Title: Flavohemoprotein (NWMN_0175), Staphylococcus aureus [A0A0H3K6G1]

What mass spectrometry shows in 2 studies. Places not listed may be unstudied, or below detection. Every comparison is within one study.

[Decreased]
- nanopillar surface NW-850-5 vs smooth titanium control surface [Staphylococcus aureus Newman cells recovered from titanium discs after 24 h]: 2.3× (n=3)
- crizotinib (0.5x MIC, 1 h) vs untreated [S. aureus Newman cultured in TSB]: 6.7× (n=3)
- crizotinib (0.5x MIC, 2 h) vs untreated [S. aureus Newman cultured in TSB]: 19× (n=3)